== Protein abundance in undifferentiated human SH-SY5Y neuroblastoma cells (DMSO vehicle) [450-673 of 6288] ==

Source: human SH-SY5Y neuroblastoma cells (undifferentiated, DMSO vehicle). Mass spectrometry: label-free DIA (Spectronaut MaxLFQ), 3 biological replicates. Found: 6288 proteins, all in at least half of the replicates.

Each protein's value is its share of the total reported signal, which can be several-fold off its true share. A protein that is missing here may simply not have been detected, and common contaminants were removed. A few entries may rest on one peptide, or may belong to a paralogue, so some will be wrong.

* PSMD4 (26S proteasome non-ATPase regulatory subunit 4) [P55036]: 360 ppm
* HK1 (Hexokinase-1) [P19367]: 360 ppm
* ACAT1 (Acetyl-CoA acetyltransferase, mitochondrial) [P24752]: 360 ppm
* TXNDC5 (Thioredoxin domain-containing protein 5) [Q8NBS9]: 360 ppm
* UBB (Isoform of P0CG47, Polyubiquitin-B) [B4DV12]: 360 ppm
* RPN2 (Dolichyl-diphosphooligosaccharide--protein glycosyltransferase subunit 2) [P04844]: 360 ppm
* HNRNPUL2 (Heterogeneous nuclear ribonucleoprotein U-like protein 2) [Q1KMD3]: 350 ppm
* PFKP (ATP-dependent 6-phosphofructokinase, platelet type) [Q01813]: 350 ppm
* ACAA2 (3-ketoacyl-CoA thiolase, mitochondrial) [P42765]: 350 ppm
* AARS1 (Alanine--tRNA ligase, cytoplasmic) [P49588]: 350 ppm
* RAP1B (Ras-related protein Rap-1b) [P61224]: 350 ppm
* PDCD6IP (Programmed cell death 6-interacting protein) [Q8WUM4]: 350 ppm
* SAE1 (SUMO-activating enzyme subunit 1) [Q9UBE0]: 350 ppm
* RPS13 (Small ribosomal subunit protein uS15) [P62277]: 350 ppm
* ACTR2 (Actin-related protein 2) [P61160]: 350 ppm
* RPL23A (Large ribosomal subunit protein uL23) [P62750]: 350 ppm
* DDX46 (Probable ATP-dependent RNA helicase DDX46) [Q7L014]: 350 ppm
* ALDH9A1 (4-trimethylaminobutyraldehyde dehydrogenase) [P49189]: 350 ppm
* KCTD12 (BTB/POZ domain-containing protein KCTD12) [Q96CX2]: 340 ppm
* CAPRIN1 (Caprin-1) [Q14444]: 340 ppm
* DDX1 (ATP-dependent RNA helicase DDX1) [Q92499]: 340 ppm
* PAK2 (Serine/threonine-protein kinase PAK 2) [Q13177]: 340 ppm
* PSMD11 (26S proteasome non-ATPase regulatory subunit 11) [O00231]: 340 ppm
* TRAP1 (Heat shock protein 75 kDa, mitochondrial) [Q12931]: 340 ppm
* SHMT2 (Serine hydroxymethyltransferase, mitochondrial) [P34897]: 340 ppm
* SF3A1 (Splicing factor 3A subunit 1) [Q15459]: 340 ppm
* GSTP1 (Glutathione S-transferase P) [P09211]: 340 ppm
* PTGES3 (Prostaglandin E synthase 3) [Q15185]: 340 ppm
* HCFC1 (Host cell factor 1) [P51610]: 340 ppm
* GMPS (GMP synthase [glutamine-hydrolyzing]) [P49915]: 340 ppm
* ACOT7 (Cytosolic acyl coenzyme A thioester hydrolase) [O00154]: 340 ppm
* YARS1 (Tyrosine--tRNA ligase, cytoplasmic) [P54577]: 330 ppm
* STOML2 (Stomatin-like protein 2, mitochondrial) [Q9UJZ1]: 330 ppm
* RIOK1 (Serine/threonine-protein kinase RIO1) [Q9BRS2]: 330 ppm
* CTTN (Src substrate cortactin) [Q14247]: 330 ppm
* RBM3 (RNA-binding protein 3) [P98179]: 330 ppm
* UGGT1 (UDP-glucose:glycoprotein glucosyltransferase 1) [Q9NYU2]: 330 ppm
* ALCAM (CD166 antigen) [Q13740]: 330 ppm
* XPNPEP3 (Xaa-Pro aminopeptidase 3) [Q9NQH7]: 330 ppm
* FABP5 (Fatty acid-binding protein 5) [Q01469]: 330 ppm
* PSMD6 (26S proteasome non-ATPase regulatory subunit 6) [Q15008]: 330 ppm
* UBE2K (Ubiquitin-conjugating enzyme E2 K) [P61086]: 330 ppm
* RANBP2 (E3 SUMO-protein ligase RanBP2) [P49792]: 330 ppm
* ELAVL1 (ELAV-like protein 1) [Q15717]: 330 ppm
* CKAP5 (Cytoskeleton-associated protein 5) [Q14008]: 330 ppm
* CLTA (Clathrin light chain A) [P09496]: 320 ppm
* CAD (Multifunctional protein CAD) [P27708]: 320 ppm
* TOP1 (DNA topoisomerase 1) [P11387]: 320 ppm
* FERMT2 (Fermitin family homolog 2) [Q96AC1]: 320 ppm
* GSPT1 (Eukaryotic peptide chain release factor GTP-binding subunit ERF3A) [P15170]: 320 ppm
* UPF1 (Regulator of nonsense transcripts 1) [Q92900]: 320 ppm
* ALDH2 (Aldehyde dehydrogenase, mitochondrial) [P05091]: 320 ppm
* ATP5F1C (ATP synthase F(1) complex subunit gamma, mitochondrial) [P36542]: 320 ppm
* RAD23A (UV excision repair protein RAD23 homolog A) [P54725]: 320 ppm
* SLC25A3 (Solute carrier family 25 member 3) [Q00325]: 320 ppm
* PNN (Pinin) [Q9H307]: 320 ppm
* RBP1 (Isoform of P09455, Retinol binding protein 1, cellular) [A0A0A0MQT0]: 320 ppm
* CIRBP (Cold-inducible RNA-binding protein) [Q14011]: 320 ppm
* DNM1L (Dynamin-1-like protein) [O00429]: 320 ppm
* EZR (Ezrin) [P15311]: 320 ppm
* TOP2B (DNA topoisomerase 2-beta) [Q02880]: 320 ppm
* TARS1 (Threonine--tRNA ligase 1, cytoplasmic) [P26639]: 310 ppm
* PSME3 (Proteasome activator complex subunit 3) [P61289]: 310 ppm
* EML4 (Echinoderm microtubule-associated protein-like 4) [Q9HC35]: 310 ppm
* SEC31A (Isoform of O94979, Protein transport protein Sec31A) [D6REX3]: 310 ppm
* PSME2 (Proteasome activator complex subunit 2) [Q9UL46]: 310 ppm
* DPP3 (Dipeptidyl peptidase 3) [Q9NY33]: 310 ppm
* ARPC4 (Actin-related protein 2/3 complex subunit 4) [P59998]: 310 ppm
* PGM1 (Phosphoglucomutase-1) [P36871]: 310 ppm
* HNRNPF (Heterogeneous nuclear ribonucleoprotein F) [P52597]: 310 ppm
* TLN2 (Talin-2) [Q9Y4G6]: 310 ppm
* ALDH18A1 (Delta-1-pyrroline-5-carboxylate synthase) [P54886]: 310 ppm
* TOMM70 (Mitochondrial import receptor subunit TOM70) [O94826]: 310 ppm
* G6PD (Glucose-6-phosphate 1-dehydrogenase) [P11413]: 310 ppm
* RPL7 (Large ribosomal subunit protein uL30) [P18124]: 300 ppm
* CTSD (Cathepsin D) [P07339]: 300 ppm
* CNDP2 (Cytosolic non-specific dipeptidase) [Q96KP4]: 300 ppm
* VPS35 (Vacuolar protein sorting-associated protein 35) [Q96QK1]: 300 ppm
* RPL28 (Large ribosomal subunit protein eL28) [P46779]: 300 ppm
* CS (Citrate synthase, mitochondrial) [O75390]: 300 ppm
* RPS15A (Small ribosomal subunit protein uS8) [P62244]: 300 ppm
* PSMC4 (26S proteasome regulatory subunit 6B) [P43686]: 300 ppm
* BLVRA (Biliverdin reductase A) [P53004]: 300 ppm
* CHCHD3 (Isoform of Q9NX63, MICOS complex subunit MIC19) [C9JRZ6]: 300 ppm
* GLOD4 (Glyoxalase domain-containing protein 4) [Q9HC38]: 300 ppm
* EIF3L (Eukaryotic translation initiation factor 3 subunit L) [Q9Y262]: 300 ppm
* IPO9 (Importin-9) [Q96P70]: 300 ppm
* RPL26 (Large ribosomal subunit protein uL24) [P61254]: 300 ppm
* HADHB (Trifunctional enzyme subunit beta, mitochondrial) [P55084]: 300 ppm
* NUTF2 (Nuclear transport factor 2) [P61970]: 300 ppm
* SNRPA1 (U2 small nuclear ribonucleoprotein A') [P09661]: 290 ppm
* PAFAH1B3 (Platelet-activating factor acetylhydrolase IB subunit alpha1) [Q15102]: 290 ppm
* PFKM (ATP-dependent 6-phosphofructokinase, muscle type) [P08237]: 290 ppm
* HMGN1 (Non-histone chromosomal protein HMG-14) [P05114]: 290 ppm
* DDOST (Dolichyl-diphosphooligosaccharide--protein glycosyltransferase 48 kDa subunit) [P39656]: 290 ppm
* TFRC (Transferrin receptor protein 1) [P02786]: 290 ppm
* ATP5PD (ATP synthase peripheral stalk subunit d, mitochondrial) [O75947]: 290 ppm
* IPO7 (Importin-7) [O95373]: 290 ppm
* CRABP1 (Cellular retinoic acid-binding protein 1) [P29762]: 290 ppm
* PCBP1 (Poly(rC)-binding protein 1) [Q15365]: 290 ppm
* NUP93 (Nuclear pore complex protein Nup93) [Q8N1F7]: 290 ppm
* CIAPIN1 (Anamorsin) [Q6FI81]: 280 ppm
* QARS1 (Glutamine--tRNA ligase) [P47897]: 280 ppm
* API5 (Apoptosis inhibitor 5) [Q9BZZ5]: 280 ppm
* RPS7 (Small ribosomal subunit protein eS7) [P62081]: 280 ppm
* SYNPO2 (Synaptopodin-2) [Q9UMS6]: 280 ppm
* ITGB1 (Integrin beta-1) [P05556]: 280 ppm
* PPM1G (Protein phosphatase 1G) [O15355]: 280 ppm
* ATAD3A (ATPase family AAA domain-containing protein 3A) [Q9NVI7]: 280 ppm
* NARS1 (Asparagine--tRNA ligase, cytoplasmic) [O43776]: 280 ppm
* SSR4 (Translocon-associated protein subunit delta) [P51571]: 270 ppm
* G3BP2 (Ras GTPase-activating protein-binding protein 2) [Q9UN86]: 270 ppm
* HSD17B4 (Peroxisomal multifunctional enzyme type 2) [P51659]: 270 ppm
* KLC1 (Kinesin light chain 1) [Q07866]: 270 ppm
* MYL6B (Myosin light chain 6B) [P14649]: 270 ppm
* TMSB15A/TMSB15B (Thymosin beta-15A) [P0CG34]: 270 ppm
* SGTA (Small glutamine-rich tetratricopeptide repeat-containing protein alpha) [O43765]: 270 ppm
* ACTL6A (Actin-like protein 6A) [O96019]: 270 ppm
* DCTN1 (Dynactin subunit 1) [Q14203]: 270 ppm
* HUWE1 (E3 ubiquitin-protein ligase HUWE1) [Q7Z6Z7]: 270 ppm
* SMARCE1 (SWI/SNF-related matrix-associated actin-dependent regulator of chromatin subfamily E member 1) [Q969G3]: 270 ppm
* HMGN3 (Isoform of Q15651, High mobility group nucleosome-binding domain-containing protein 3) [A0A087WZE9]: 270 ppm
* RBM4 (RNA-binding protein 4) [Q9BWF3]: 270 ppm
* RAD50 (DNA repair protein RAD50) [Q92878]: 260 ppm
* SNRNP70 (U1 small nuclear ribonucleoprotein 70 kDa) [P08621]: 260 ppm
* NSUN2 (RNA cytosine C(5)-methyltransferase NSUN2) [Q08J23]: 260 ppm
* SAR1A (Small COPII coat GTPase SAR1A) [Q9NR31]: 260 ppm
* EIF4G2 (Eukaryotic translation initiation factor 4 gamma 2) [P78344]: 260 ppm
* RAB1B (Ras-related protein Rab-1B) [Q9H0U4]: 260 ppm
* LIMA1 (LIM domain and actin-binding protein 1) [Q9UHB6]: 260 ppm
* DDX23 (Probable ATP-dependent RNA helicase DDX23) [Q9BUQ8]: 260 ppm
* PYGB (Glycogen phosphorylase, brain form) [P11216]: 260 ppm
* G3BP1 (Ras GTPase-activating protein-binding protein 1) [Q13283]: 260 ppm
* SFXN1 (Sideroflexin-1) [Q9H9B4]: 260 ppm
* PSMD1 (26S proteasome non-ATPase regulatory subunit 1) [Q99460]: 260 ppm
* ELAVL4 (ELAV-like protein 4) [P26378]: 250 ppm
* ST13 (Hsc70-interacting protein) [P50502]: 250 ppm
* CPSF6 (Cleavage and polyadenylation specificity factor subunit 6) [Q16630]: 250 ppm
* ETF1 (Eukaryotic peptide chain release factor subunit 1) [P62495]: 250 ppm
* PSIP1 (PC4 and SFRS1-interacting protein) [O75475]: 250 ppm
* PPP2CB (Serine/threonine-protein phosphatase 2A catalytic subunit beta isoform) [P62714]: 250 ppm
* ATP6V1A (V-type proton ATPase catalytic subunit A) [P38606]: 250 ppm
* GDI1 (Rab GDP dissociation inhibitor alpha) [P31150]: 250 ppm
* ALDH7A1 (Alpha-aminoadipic semialdehyde dehydrogenase) [P49419]: 250 ppm
* ADAR (Double-stranded RNA-specific adenosine deaminase) [P55265]: 250 ppm
* LASP1 (LIM and SH3 domain protein 1) [Q14847]: 250 ppm
* PLD3 (5'-3' exonuclease PLD3) [Q8IV08]: 250 ppm
* RPS12 (Small ribosomal subunit protein eS12) [P25398]: 250 ppm
* SEC61B (Protein transport protein Sec61 subunit beta) [P60468]: 250 ppm
* COPB2 (Coatomer subunit beta') [P35606]: 250 ppm
* SAFB (Scaffold attachment factor B1) [Q15424]: 250 ppm
* SRSF9 (Serine/arginine-rich splicing factor 9) [Q13242]: 250 ppm
* DDX42 (ATP-dependent RNA helicase DDX42) [Q86XP3]: 250 ppm
* PRPF6 (Pre-mRNA-processing factor 6) [O94906]: 250 ppm
* OTUB1 (Ubiquitin thioesterase OTUB1) [Q96FW1]: 250 ppm
* YWHAH (14-3-3 protein eta) [Q04917]: 250 ppm
* CTPS1 (CTP synthase 1) [P17812]: 250 ppm
* TSN (Translin) [Q15631]: 250 ppm
* MT-CO2 (Cytochrome c oxidase subunit 2) [P00403]: 250 ppm
* PSMC6 (26S proteasome regulatory subunit 10B) [P62333]: 250 ppm
* RPS17 (Small ribosomal subunit protein eS17) [P08708]: 250 ppm
* ZYX (Zyxin) [Q15942]: 250 ppm
* SARS1 (Serine--tRNA ligase, cytoplasmic) [P49591]: 240 ppm
* ABCF1 (ATP-binding cassette sub-family F member 1) [Q8NE71]: 240 ppm
* CBR1 (Carbonyl reductase [NADPH] 1) [P16152]: 240 ppm
* COPB1 (Coatomer subunit beta) [P53618]: 240 ppm
* CBX3 (Chromobox protein homolog 3) [Q13185]: 240 ppm
* DYNC1I2 (Cytoplasmic dynein 1 intermediate chain 2) [Q13409]: 240 ppm
* NUP155 (Nuclear pore complex protein Nup155) [O75694]: 240 ppm
* PABPC4 (Polyadenylate-binding protein 4) [Q13310]: 240 ppm
* EIF3E (Eukaryotic translation initiation factor 3 subunit E) [P60228]: 240 ppm
* MKI67 (Proliferation marker protein Ki-67) [P46013]: 240 ppm
* ARF4 (ADP-ribosylation factor 4) [P18085]: 240 ppm
* SKP1 (S-phase kinase-associated protein 1) [P63208]: 240 ppm
* DEK (Protein DEK) [P35659]: 240 ppm
* SRRM2 (Serine/arginine repetitive matrix protein 2) [Q9UQ35]: 240 ppm
* ARPC5 (Actin-related protein 2/3 complex subunit 5) [O15511]: 240 ppm
* PLAA (Phospholipase A-2-activating protein) [Q9Y263]: 240 ppm
* TMED10 (Transmembrane emp24 domain-containing protein 10) [P49755]: 240 ppm
* UBE2L3 (Ubiquitin-conjugating enzyme E2 L3) [P68036]: 240 ppm
* UBE2I (SUMO-conjugating enzyme UBC9) [P63279]: 240 ppm
* PSMA5 (Proteasome subunit alpha type-5) [P28066]: 240 ppm
* DNMT1 (DNA (cytosine-5)-methyltransferase 1) [P26358]: 240 ppm
* U2AF1 (Splicing factor U2AF 35 kDa subunit) [Q01081]: 230 ppm
* COX5B (Cytochrome c oxidase subunit 5B, mitochondrial) [P10606]: 230 ppm
* EIF5 (Eukaryotic translation initiation factor 5) [P55010]: 230 ppm
* TBCB (Tubulin-folding cofactor B) [Q99426]: 230 ppm
* SOD1 (Superoxide dismutase [Cu-Zn]) [P00441]: 230 ppm
* PSMB7 (Proteasome subunit beta type-7) [Q99436]: 230 ppm
* CAPZA2 (F-actin-capping protein subunit alpha-2) [P47755]: 230 ppm
* TOP2A (DNA topoisomerase 2-alpha) [P11388]: 230 ppm
* EIF3F (Eukaryotic translation initiation factor 3 subunit F) [O00303]: 230 ppm
* BZW2 (eIF5-mimic protein 1) [Q9Y6E2]: 230 ppm
* GET3 (ATPase GET3) [O43681]: 230 ppm
* ENAH (Protein enabled homolog) [Q8N8S7]: 230 ppm
* CDC5L (Cell division cycle 5-like protein) [Q99459]: 230 ppm
* EIF4H (Eukaryotic translation initiation factor 4H) [Q15056]: 230 ppm
* BAZ1B (Tyrosine-protein kinase BAZ1B) [Q9UIG0]: 230 ppm
* MYBBP1A (Myb-binding protein 1A) [Q9BQG0]: 230 ppm
* TP53BP1 (TP53-binding protein 1) [Q12888]: 230 ppm
* PSMD7 (26S proteasome non-ATPase regulatory subunit 7) [P51665]: 230 ppm
* RBM12 (RNA-binding protein 12) [Q9NTZ6]: 230 ppm
* PSAT1 (Phosphoserine aminotransferase) [Q9Y617]: 230 ppm
* TCERG1 (Transcription elongation regulator 1) [O14776]: 230 ppm
* PITPNB (Phosphatidylinositol transfer protein beta isoform) [P48739]: 220 ppm
* PPIH (Peptidyl-prolyl cis-trans isomerase H) [O43447]: 220 ppm
* RRM1 (Ribonucleoside-diphosphate reductase large subunit) [P23921]: 220 ppm
* XRN2 (5'-3' exoribonuclease 2) [Q9H0D6]: 220 ppm
* NME1 (Nucleoside diphosphate kinase A) [P15531]: 220 ppm
* GPS1 (COP9 signalosome complex subunit 1) [Q13098]: 220 ppm
* PRRC2C (Protein PRRC2C) [Q9Y520]: 220 ppm
* PTK7 (Inactive tyrosine-protein kinase 7) [Q13308]: 220 ppm
* TMA7 (Translation machinery-associated protein 7) [Q9Y2S6]: 220 ppm
* PFDN1 (Prefoldin subunit 1) [O60925]: 220 ppm
* TUBB2B (Tubulin beta-2B chain) [Q9BVA1]: 220 ppm
* MAT2B (Methionine adenosyltransferase 2 subunit beta) [Q9NZL9]: 220 ppm
* ARPC3 (Actin-related protein 2/3 complex subunit 3) [O15145]: 220 ppm
* HP1BP3 (Heterochromatin protein 1-binding protein 3) [Q5SSJ5]: 220 ppm
* RAD23B (UV excision repair protein RAD23 homolog B) [P54727]: 220 ppm
* NAA15 (N-alpha-acetyltransferase 15, NatA auxiliary subunit) [Q9BXJ9]: 220 ppm
* CRYZ (Quinone oxidoreductase) [Q08257]: 220 ppm
* SEPTIN2 (Isoform of Q15019, Septin-2) [B5MCX3]: 220 ppm
* LAP3 (Cytosol aminopeptidase) [P28838]: 220 ppm
* RECQL (ATP-dependent DNA helicase Q1) [P46063]: 220 ppm